# Uncharacterized protein (At1g29850) in Arabidopsis thaliana [AT1G29850]

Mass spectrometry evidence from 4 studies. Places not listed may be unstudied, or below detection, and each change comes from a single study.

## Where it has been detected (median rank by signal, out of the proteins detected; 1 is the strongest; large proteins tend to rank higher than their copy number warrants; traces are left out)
  root | no. 3100 of 7100 (2 studies, 2800 to 3500)
  leaf epidermis (Arabidopsis thaliana with Fusarium graminearum) | no. 2400 of 3600 (1 study)

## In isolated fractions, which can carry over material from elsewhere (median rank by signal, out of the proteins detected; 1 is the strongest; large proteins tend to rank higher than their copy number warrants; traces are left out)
  hypocotyl, cytosol | no. 860 of 2900 (1 study)